# RMND5A E3 ubiquitin-protein transferase RMND5A, Homo sapiens

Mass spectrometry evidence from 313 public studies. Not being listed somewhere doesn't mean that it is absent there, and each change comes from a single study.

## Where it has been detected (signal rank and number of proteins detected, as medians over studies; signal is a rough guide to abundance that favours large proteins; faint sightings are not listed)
colon goblet cells [#1200 of 6800 (1 study)]
astrocytes (Homo sapiens with Severe acute respiratory syndrome coronavirus 2) [#1200 of 5600 (1 study)]
cardiac organoids [#1700 of 6600 (1 study)]
astrocytes (Homo sapiens with Human immunodeficiency virus 1 with Severe acute respiratory syndrome coronavirus 2) [#1500 of 5600 (1 study)]
soleus muscle [#1600 of 5800 (1 study)]
blood [#1300 of 3400 (1 study)]
skeletal muscle fibers [#1500 of 3200 (1 study)]
KM12 cells [#2600 of 6700 (1 study)]
astrocytes [#2400 of 5600 (1 study)]
THP-1 macrophages (Homo sapiens with Vaccinia virus) [#2800 of 7200 (1 study)]
LM2 cells [#2900 of 7400 (1 study)]
HEK293T cells (Homo sapiens with Severe acute respiratory syndrome coronavirus 2) [#2500 of 5200 (1 study)]
MEL202 R625G-DEG cells [#3100 of 7900 (1 study)]
lymphoma cell lines [#3300 of 9100 (1 study)]
melanoma cells [#3000 of 7400 (1 study)]
WaGa cells (Homo sapiens with Merkel cell polyomavirus) [#2300 of 4200 (1 study)]
HFFF-TERT fibroblasts (Homo sapiens with human cytomegalovirus) [#2700 of 5800 (1 study)]
cervical squamous cell carcinoma cells [#2900 of 6300 (1 study)]
RKO cells [#3000 of 7000 (3 studies, 2900 to 4800)]
colon organoids [#3100 of 7500 (1 study)]
liver [#2900 of 6200 (2 studies, 1500 to 4200)]
Huh7 cells (Homo sapiens with MERS coronavirus) [#3000 of 6900 (1 study)]
KARPAS-45 cells [#2100 of 3400 (1 study)]
Flp-In 293 cells [#3200 of 7700 (1 study)]
gastric cancer cell lines [#3300 of 7500 (1 study)]
LM3 cells [#2800 of 5300 (1 study)]
MUTZ-3 cells [#2400 of 4200 (1 study)]
NALM-6 cells [#3500 of 8100 (1 study)]
A549-ACE2 cells [#2800 of 5100 (1 study)]
BT-20 cells [#3000 of 6000 (2 studies, 2200 to 3900)]
MDA-MB-415 cells [#2500 of 4000 (1 study)]
T47D cells [#2700 of 4700 (2 studies, 1800 to 3600)]
PeTa cells [#2400 of 3700 (1 study)]
Huh7 cells (Homo sapiens with SARS coronavirus) [#3200 of 6500 (1 study)]
MOLT-4 cells [#3000 of 5600 (2 studies, 2800 to 3100)]
organotypic epidermis [#3300 of 6700 (1 study)]
cultured breast cell line [#3400 of 6900 (1 study)]
A549-ACE2 cells (Homo sapiens with Severe acute respiratory syndrome coronavirus 2) [#2900 of 5200 (1 study)]
H460 cells [#3300 of 6500 (1 study)]
MDA-MB-468 cells [#3300 of 6700 (3 studies, 2800 to 4200)]
Jurkat cells [#3300 of 6500 (13 studies, middle half 2800 to 3600)]
THP-1 macrophages [#3300 of 6300 (2 studies, 3100 to 3500)]
K562 cells [#3300 of 6200 (19 studies, middle half 2800 to 3500)]
OECM-1 cells [#3400 of 6700 (1 study)]
stem cell-derived cerebral organoids [#3100 of 5600 (1 study)]
SUM159PT cells [#3400 of 6400 (3 studies, 2600 to 3900)]
A673 cells [#3400 of 6300 (1 study)]
T2 cells [#2900 of 4700 (1 study)]
HEK293T cells [#3600 of 7000 (22 studies, middle half 2900 to 4100)]
osteosarcoma cells [#3600 of 7100 (1 study)]
giant cell tumor of bone cells [#3600 of 7000 (1 study)]
HCC1937 cells [#2700 of 4100 (1 study)]
colorectal cancer organoids [#3400 of 6400 (1 study)]
NCI-H1975 cells [#3800 of 7900 (1 study)]
HL-60 cells [#3200 of 5600 (2 studies, 2700 to 3800)]
cerebral organoids [#3500 of 6500 (2 studies, 2900 to 4100)]
iPSC-derived neuronal cells [#3800 of 7600 (1 study)]
MM6 cells [#3300 of 5900 (1 study)]
MKL-1 cells (Homo sapiens with Merkel cell polyomavirus) [#2700 of 3900 (1 study)]
KG-1 cells [#3400 of 6000 (1 study)]
DLD-1 cells [#4100 of 8900 (3 studies, 3800 to 5500)]
transplanted colon organoids [#3600 of 6700 (1 study)]
THP-1 cells [#3400 of 6000 (6 studies, 2600 to 4100)]
Ewing sarcoma xenograft tumors (Homo sapiens with Mus musculus) [#3300 of 5600 (1 study)]
dermal microvascular endothelial cells [#3600 of 6700 (2 studies, 3100 to 4100)]
vertebra bone marrow [#3300 of 5400 (1 study)]
HEK293 Flp-In cells [#4100 of 8400 (1 study)]
U937 cells [#3700 of 6800 (2 studies, 3200 to 4200)]
HAP1 cells [#3700 of 7100 (7 studies, 2300 to 4900)]
NCI-H1568 cells [#3800 of 7200 (1 study)]
iPSC-derived neurons [#3900 of 7500 (2 studies, 2600 to 5100)]
SK-MEL-147 cells [#4000 of 8000 (1 study)]
SET-2 cells [#3500 of 5900 (1 study)]
MOLM-13 cells [#3500 of 5800 (3 studies, 1900 to 4000)]
A431 cells [#4100 of 8000 (2 studies, 3900 to 4200)]
KG-1a cells [#3500 of 6000 (1 study)]
SK-MEL-2 cells [#4100 of 8000 (1 study)]
prefrontal cortex [#4200 of 8500 (1 study)]
SCaBER cells [#3400 of 5400 (1 study)]
RS4;11 cells [#3500 of 5800 (1 study)]
NCI-H660 cells [#4500 of 9500 (1 study)]
T-ALL cells [#4000 of 7500 (1 study)]
SW480 cells [#3900 of 7200 (4 studies, 3100 to 5600)]
prostate cancer organoids [#3900 of 7100 (1 study)]
SKM-1 cells [#3600 of 6000 (1 study)]
MDA-MB-231-LM2 cells [#3500 of 5600 (1 study)]
SNU-C5 cells [#4200 of 8000 (1 study)]
leukemic stem/progenitor cells [#4100 of 7800 (1 study)]
HT-29 cells [#4100 of 7500 (3 studies, 3800 to 5900)]
Ewing sarcoma cells [#4000 of 7300 (1 study)]
SNU-C5 cells (Homo sapiens with Escherichia coli) [#4500 of 9100 (1 study)]
HEK293 cells [#4100 of 7700 (16 studies, middle half 3900 to 4600)]
BLM cells [#4100 of 7700 (1 study)]
blastocyst [#3600 of 5800 (1 study)]
foreskin fibroblasts [#4500 of 9000 (1 study)]
SW620 cells [#3900 of 6800 (3 studies, 3500 to 4600)]
iPSC-derived neural cells [#4300 of 8300 (1 study)]
MD55A3 cells [#4200 of 7700 (1 study)]
pelvis bone marrow [#3500 of 5500 (1 study)]
LP-1 cells [#4300 of 8100 (1 study)]
HT-1080 cells [#4400 of 8500 (2 studies, 4100 to 4700)]
cholangiocytes [#4200 of 7500 (1 study)]
KBM-7 cells [#4200 of 7500 (1 study)]
OCI-Ly1 cells [#4300 of 7900 (1 study)]
A375 cells [#4100 of 7200 (4 studies, 3600 to 4800)]
TEX cells [#4000 of 6800 (1 study)]
NB4 cells [#3700 of 6000 (1 study)]
MM.1S cells [#3900 of 6400 (4 studies, 3300 to 4100)]
HEL92.1.7 cells [#3700 of 5800 (1 study)]
SK-BR-3 cells [#3600 of 5600 (1 study)]
colon cancer cells [#3800 of 6100 (1 study)]
Flp-In T-REx 293 cells [#4500 of 8300 (1 study)]
LNCaP cells [#4300 of 7600 (2 studies, 3700 to 4800)]
JHOC-5 cells [#4000 of 6900 (2 studies, 3300 to 4800)]
HepG2 cells [#4400 of 8000 (10 studies, middle half 3800 to 5100)]
MDA-MB-231 cells [#4300 of 7700 (7 studies, 2800 to 5800)]
peripheral blood mononuclear cells [#3800 of 5900 (2 studies, 3600 to 4000)]
hTERT RPE-1 cells [#4400 of 7800 (2 studies, 4200 to 4500)]
umbilical vein endothelial cells [#3900 of 6200 (2 studies, 3800 to 4000)]
articular chondrocytes [#4200 of 7200 (1 study)]
cancer cell lines [#4000 of 6600 (1 study)]
SK-MEL-28 cells [#5200 of 11000 (1 study)]
peripheral blood leukemia cells [#3700 of 5500 (1 study)]
sperm [#4100 of 6800 (2 studies, 3400 to 4800)]
GP2d cells [#3900 of 6200 (1 study)]
mobilized peripheral blood CD34+ cells [#4500 of 8300 (1 study)]
OVCAR-8 cells [#4100 of 6600 (1 study)]
bone marrow mesenchymal stem cells [#4200 of 7100 (1 study)]
EOL-1 cells [#3800 of 5900 (1 study)]
embryonic stem cells [#4800 of 9000 (3 studies, 4100 to 5500)]
PLB-985 cells [#3900 of 5900 (1 study)]
ML-2 cells [#3900 of 5800 (1 study)]
UT-7 cells [#3900 of 5900 (1 study)]
Mono-Mac-6 cells [#3900 of 6000 (1 study)]
pelvis [#3700 of 5400 (1 study)]
BT-474 cells [#4000 of 6100 (3 studies, 3400 to 5500)]
fibroblasts (Homo sapiens with human cytomegalovirus) [#4200 of 6600 (1 study)]
PC-3 cells [#4300 of 7200 (4 studies, 3600 to 5000)]
kidney tubular epithelial cells [#4900 of 9200 (1 study)]
PL-21 cells [#3900 of 5700 (1 study)]
iPSC-derived microglia [#4200 of 6500 (1 study)]
MIA PaCa-2 cells [#4300 of 7000 (3 studies, 4000 to 5100)]
HCT116 cells [#4300 of 7000 (14 studies, middle half 3600 to 4700)]
OPM-2 cells [#4700 of 8100 (1 study)]
glioblastoma cells [#4800 of 8700 (2 studies, 4000 to 5700)]
293T cells [#4500 of 7600 (1 study)]
K029A cells [#4200 of 6600 (1 study)]
D283 Med cells [#5100 of 9600 (1 study)]
22Rv1 cells [#4300 of 6700 (3 studies, 3200 to 4400)]
urothelial cells [#4500 of 7500 (1 study)]
MCF10A cells [#4500 of 7500 (2 studies, 3700 to 5300)]
U1 cells (Homo sapiens with Human immunodeficiency virus 1) [#4200 of 6400 (1 study)]
JJN-3 cells [#4800 of 8400 (1 study)]
OCI-AML2 cells [#4100 of 6100 (1 study)]
293T cells (Homo sapiens with Severe acute respiratory syndrome coronavirus 2) [#4600 of 7600 (1 study)]
Ramos cells [#4300 of 6700 (2 studies, 4200 to 4500)]
SH-SY5Y cells [#4600 of 7500 (8 studies, middle half 4300 to 4900)]
induced hepatocytes [#4000 of 5900 (1 study)]
prostate cancer cells [#5200 of 9600 (1 study)]
LPS141 cells [#4300 of 6600 (1 study)]
PANC-1 cells [#4800 of 8200 (2 studies)]
iPSC-derived midbrain progenitor cells [#4300 of 6700 (1 study)]
MEG-01 cells [#4600 of 7400 (1 study)]
HUVEC [#5000 of 8900 (2 studies, 4900 to 5100)]
trophectoderm-like cells [#5000 of 8600 (1 study)]
SIG-M5 cells [#4100 of 5800 (1 study)]
A2780 cells [#4600 of 7300 (3 studies, 2400 to 5300)]
AML cells [#4100 of 6000 (3 studies, 2600 to 4200)]
cultured cancer cells [#4900 of 8300 (1 study)]
SW1990 cells [#4500 of 7000 (1 study)]
OCI-AML5 cells [#4100 of 5900 (1 study)]
urothelial cells (Homo sapiens with BK polyomavirus) [#4700 of 7500 (1 study)]
fibroblasts (Homo sapiens with Murine respirovirus) [#4600 of 7300 (1 study)]
HFFF-TERT fibroblasts [#4500 of 7000 (1 study)]
Huh7 cells [#4700 of 7600 (7 studies, 2900 to 6000)]
OV81.2 cells [#4600 of 7200 (1 study)]
HaCaT cells [#5100 of 9000 (2 studies, 4600 to 5500)]
HFFF-TERT fibroblasts (Homo sapiens with Vaccinia virus) [#4600 of 7200 (1 study)]
Huh7 cells (Homo sapiens with Severe acute respiratory syndrome coronavirus 2) [#4700 of 7600 (1 study)]
U2OS cells [#4700 of 7600 (7 studies, 3600 to 6100)]
mesenchymal stem cells [#4700 of 7500 (1 study)]
SaOS-2 cells [#4500 of 7000 (1 study)]
OCI-AML3 cells [#4200 of 6000 (1 study)]
T-REx-293 cells [#5100 of 8900 (1 study)]
HMy2.C1R cells [#4800 of 7700 (1 study)]
induced pluripotent stem cells [#4800 of 7800 (8 studies, middle half 4300 to 5000)]
HMC3 cells [#4900 of 8100 (2 studies, 4400 to 5400)]
MFM223 and MDA-MB-231 cells [#4600 of 6900 (1 study)]
GSC456 glioblastoma stem cells [#4600 of 7000 (1 study)]
skin organoid epidermis [#4600 of 7100 (1 study)]
COR-L24 cells [#5100 of 8500 (1 study)]
glioma stem cells [#5100 of 8500 (2 studies, 4900 to 5300)]
NCI-H2030 cells [#4300 of 6200 (1 study)]
MV4-11 cells [#4600 of 7000 (4 studies, 3900 to 4800)]
lung endothelial cells [#5100 of 8500 (1 study)]
A549 cells [#5000 of 8100 (4 studies, 4400 to 5900)]
QBI-293 cells [#4600 of 7000 (1 study)]
BE(2)-C cells [#4800 of 7400 (1 study)]
CD34+ hematopoietic stem/progenitor cells [#4600 of 7000 (1 study)]
osteoblasts [#4700 of 7100 (1 study)]
RC-K8 cells [#4900 of 7800 (1 study)]
iPSC-derived cardiomyocytes [#4500 of 6500 (3 studies, 3800 to 6400)]
NCI-H929 cells [#5200 of 8500 (1 study)]
aortic endothelial cells [#5200 of 8600 (1 study)]
Calu-3 cells (Homo sapiens with Severe acute respiratory syndrome coronavirus 2) [#4900 of 7500 (2 studies, 4800 to 4900)]
brain endothelial cells [#5200 of 8500 (1 study)]
Calu-3 cells [#4900 of 7400 (2 studies, 4800 to 4900)]
fibroblasts [#4900 of 7500 (2 studies, 4600 to 5100)]
embryoid bodies [#4800 of 7200 (1 study)]
liver endothelial cells [#5200 of 8400 (1 study)]
Caco-2 cells [#4900 of 7400 (1 study)]
renal proximal tubular epithelial cells (Homo sapiens with BK polyomavirus) [#4900 of 7500 (1 study)]
kidney endothelial cells [#5200 of 8500 (1 study)]
LS180 cells [#5900 of 11000 (1 study)]
WM239A cells [#4800 of 7200 (1 study)]
AsPC-1 cells [#4600 of 6700 (1 study)]
OV231 cells [#4800 of 7200 (1 study)]
MCF7 cells [#5100 of 7900 (8 studies, middle half 4700 to 5300)]
iPSC-derived retinal pigment epithelium [#5000 of 7600 (1 study)]
blood outgrowth endothelial cells [#5200 of 8300 (1 study)]
exocrine pancreas [#4700 of 6700 (1 study)]
synovial membrane [#4800 of 7000 (1 study)]
Caco-2 cells (Homo sapiens with Severe acute respiratory syndrome coronavirus 2) [#5000 of 7400 (1 study)]
iPSC-derived astrocytes (Homo sapiens with JC polyomavirus) [#5000 of 7600 (1 study)]
induced neurons [#5100 of 7600 (1 study)]
medulloblastoma [#5300 of 8200 (1 study)]
renal proximal tubular epithelial cells [#5100 of 7500 (1 study)]
medulloblastoma tumor [#5400 of 8300 (1 study)]
OVCAR-3 cells [#5500 of 8700 (2 studies, 4800 to 6300)]
A-498 cells [#5100 of 7400 (1 study)]
TT cells [#5400 of 8100 (1 study)]
1321N1 cells [#6300 of 11000 (1 study)]
iPSC-derived macrophages [#5800 of 9100 (1 study)]
PSN1 cells [#5800 of 8900 (1 study)]
ARPE-19 cells [#5600 of 8300 (1 study)]
cardiac endothelial cells [#5700 of 8400 (1 study)]
Merkel cell carcinoma xenograft tumor (Homo sapiens with Mus musculus) [#6400 of 11000 (1 study)]
SW1463 cells [#6000 of 8600 (1 study)]

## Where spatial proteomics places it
cytosol [U2OS cells, NCI-H727 cells, HEK293 cells]

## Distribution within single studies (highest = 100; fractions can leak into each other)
HCC1937 cells 100, HCC1954 cells 82, HCC1187 cells 76, HCC70 cells 74, down to MCF7 cells 57
BT-20 cells 100, HCC38 cells 87, SUM149PT cells 87, HCC1419 cells 87, down to MCF7 cells 48
Jurkat cells 100, HEK293T cells 72, CAL-33 cells 50, SK-N-AS cells 44
Jurkat cells 100, LPS141 cells 93, K562 cells 85, NCI-H2030 cells 85, down to MCF7 cells 35

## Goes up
SARS-CoV-2 infection vs mock [primary human brain astrocytes cultured from healthy cortical tissue]: 3.1-fold (n=3)
HIV-1 and SARS-CoV-2 co-infection vs mock [primary human brain astrocytes cultured from healthy cortical tissue]: 2.1-fold (n=3)
EBV infection (2 days) vs uninfected [primary B cells isolated from human peripheral blood and cultured]: 1.4-fold (n=3)
EBV infection (4 days) vs uninfected [primary B cells isolated from human peripheral blood and cultured]: 1.4-fold (n=3)
EBV infection (7 days) vs uninfected [primary B cells isolated from human peripheral blood and cultured]: 1.4-fold (n=3)
EBV infection (14 days) vs uninfected [primary B cells isolated from human peripheral blood and cultured]: 1.4-fold (n=3)
differentiated cells vs stem cells [differentiated epithelial cells of human colon organoids grown in vitro vs stem cells of human colon organoids grown in vitro]: 2.1-fold (n=3)
MG132 vs DMSO in complete medium [human HEK293T cells]: 2.1-fold (n=4)
MG132 vs DMSO in cysteine-free medium [human HEK293T cells]: 2.1-fold (n=4)
serum starvation (0.01% FBS, 1 day) vs complete medium [proliferative early-passage human IMR90 lung fibroblasts]: 1.6-fold (n=3)
day 1 vs day 0 of neuronal differentiation [H9 human embryonic stem cells differentiating into induced neurons by NGN2 induction]: 1.4-fold (n=2)
day 2 vs day 0 of neuronal differentiation [H9 human embryonic stem cells differentiating into induced neurons by NGN2 induction]: 1.4-fold (n=2)
iPSC 201B7 vs parental dermal fibroblasts [human induced pluripotent stem cells 201B7 vs human dermal fibroblasts HDF1388 in culture]: 1.9-fold (n=3)
differentiation day 3 (72 h) vs proliferating myoblasts (day -1) [immortalized human KM155C25 skeletal muscle satellite cells]: 1.4-fold (n=3)
differentiation day 4 (96 h) vs proliferating myoblasts (day -1) [immortalized human KM155C25 skeletal muscle satellite cells]: 1.6-fold (n=3)
CD44 siRNA knockdown vs control [human MDA-MB-468 breast cancer cells]: 1.4-fold (n=3)
5 uM brequinar (7 days) vs DMSO [human PaTu-8902 pancreatic cancer cells]: 1.7-fold (n=3)

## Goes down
3D culture vs 2D adherent culture, control shGFP cells [human A673 Ewing sarcoma cells]: 1.3-fold (n=3)
doxycycline-induced EWSR1-ERG knockdown vs untreated [human EW-3 Ewing sarcoma cells with doxycycline-inducible EWSR1-ERG shRNA]: 1.7-fold (n=3)
cPDS vs untreated [human HEK293T cells]: 1.5-fold (n=5)
SARS-CoV infection (24 h) vs mock [human Huh7 hepatoma cells]: 1.8-fold (n=3)
dengue virus 2 infection vs mock, in empty-vector control cells [human Huh7.5 hepatoma cells transduced with lentivirus]: 1.7-fold (n=5)
Ngn2-induced neurons (18 days) vs hiPSCs [human hiPSC-derived Ngn2-induced neurons vs human hiPSCs]: 6.4-fold (n=2)
day 17 of differentiation vs day 0 [human induced pluripotent stem cells differentiated into keratinocytes in culture]: 1.7-fold (n=5)
day 10 of neuronal differentiation vs undifferentiated iPSCs [human KOLF2.1J iPSCs differentiated into neurons in culture]: 2.5-fold (n=5)
day 7 of differentiation vs day 0 iPSCs [human Ff-I01 iPSCs differentiated into hepatocyte-like cells in 2D culture]: 1.3-fold (n=3)
day 17 of differentiation vs day 0 iPSCs [human Ff-I01 iPSCs differentiated into hepatocyte-like cells in 2D culture]: 1.9-fold (n=2)
chronic BRAF-inhibitor resistant vs parental, both DMSO-treated [human K029A melanoma cells]: 1.9-fold (n=3)
long-term estrogen-deprived (LTED) cells in their own estrogen-free medium vs parental cells in normal medium [human MCF7 breast cancer cells]: 1.6-fold (n=3)
long-term estrogen deprivation vs parental regular medium [human MCF7 breast cancer cells]: 1.6-fold (n=3)
palbociclib (7 days) vs DMSO, in serum-containing medium [human MDA-MB-231 breast cancer cells]: 1.5-fold (n=2)
palbociclib (7 days) vs DMSO, serum-free medium for the last 24 h [human MDA-MB-231 breast cancer cells]: 1.4-fold (n=3)
day 8 vs day 0 of neuronal induction, 2D culture [human ReNcell neural stem cells differentiated into neurons]: 1.8-fold (n=2)
day 18 vs day 0 of neuronal induction, 2D culture [human ReNcell neural stem cells differentiated into neurons]: 2-fold (n=2)

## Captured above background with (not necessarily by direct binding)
3xFLAG-UBE2H WT pull-down vs mock [anti-FLAG pull-downs from human HEK293 cells]: 85-fold (n=3)
ubiquitin pull-down vs empty beads [Strep-Tactin pull-downs from human HEK293T cell lysate]: quantified only in ubiquitin (n=3)
Strep-tagged ubiquitin pull-down vs empty beads [Strep-Tactin pull-downs from human HEK293T whole cell extract]: 140-fold (n=3)
LCA5 pull-down vs RAF1 control pull-down, in Cas9 control cells [Strep/FLAG-tag pull-downs from human HEK293T cells]: 55-fold (n=4)
LCA5 pull-down vs RAF1 control pull-down, in TTC30B knockout cells [Strep/FLAG-tag pull-downs from human HEK293T cells]: 61-fold (n=4)
LCA5 pull-down vs RAF1 control pull-down, in TTC30A/B double knockout cells [Strep/FLAG-tag pull-downs from human HEK293T cells]: 140-fold (n=4)
VPS72 antibody IP vs GFP antibody IP [native mononucleosome chromatin immunoprecipitates from human HEK293T cells]: quantified only in VPS72 IP (n=2)
FLAG-CT45 pull-down vs FLAG alone [anti-FLAG pull-downs from human OVCAR5 cells]: 2.4-fold (n=3)
V5-CT45 pull-down vs V5 alone [anti-V5 pull-downs from human OVCAR5 ovarian cancer cells]: quantified only in OVCAR5 V5-CT45 (n=3)
CDK11 pull-down vs rabbit IgG, DMSO-treated cells [pull-downs from nuclear and chromatin lysates of human THP-1 cells]: quantified only in CDK11 DMSO (n=3)
CDK11 pull-down vs rabbit IgG, OTS964-treated cells [pull-downs from nuclear and chromatin lysates of human THP-1 cells]: quantified only in CDK11 OTS964 (n=3)

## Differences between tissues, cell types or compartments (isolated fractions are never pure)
RKO cells vs iPSCs [Homo sapiens]: 1.4-fold higher (n=3)